# Polar metabolites in Drosophila heads after glial Ak1 knockdown

Adenylate kinase 1 (Ak1) catalyses the reversible conversion of ATP and AMP into two ADP and so helps set cellular adenine nucleotide and adenosine levels. Here Ak1 was knocked down by RNAi only in glia, in flies without alpha-synuclein. The comparison is against control flies, and whole heads were analysed by HILIC LC-MS in negative mode.

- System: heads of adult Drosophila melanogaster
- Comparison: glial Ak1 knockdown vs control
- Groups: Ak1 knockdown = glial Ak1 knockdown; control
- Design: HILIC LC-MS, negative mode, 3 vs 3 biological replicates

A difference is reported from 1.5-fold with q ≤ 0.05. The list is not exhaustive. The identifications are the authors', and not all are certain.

Of 68 compounds tested, 5 were higher and 2 lower in “Ak1 knockdown” than in “control”.

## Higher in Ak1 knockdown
Hydroxykynurenine: 2.1-fold, 3/3 agree, q=0.006; Pseudouridine: 1.8-fold, 3/3 agree, q=0.006; Adonitol or Arabitol: 1.8-fold, 3/3 agree, q=0.02; Thymine: 1.7-fold, 3/3 agree, q=0.03; Adipic acid or Methylglutaric acid: 1.7-fold, 3/3 agree, q=0.006.

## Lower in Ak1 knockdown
Aspartic acid: 2.8-fold, 3/3 agree, q=0.02; Citric acid or Isocitric acid: 1.5-fold, 3/3 agree, q=0.05.

Aspartic acid shows the largest drop, and citrate is also lower, pointing to altered central carbon and amino acid metabolism. 3-Hydroxykynurenine rises; in flies it also feeds eye pigment synthesis.